Mytilus galloprovincialis MGAL_10B044432 – Alanine--tRNA ligase

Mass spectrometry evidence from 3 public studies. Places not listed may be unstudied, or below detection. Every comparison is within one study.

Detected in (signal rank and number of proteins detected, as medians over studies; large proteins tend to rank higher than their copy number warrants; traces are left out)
  oocytes — rank 460 of 2700 (1 study)
  hemocytes — rank 310 of 1100 (1 study)
  gill — rank 760 of 3600 (1 study)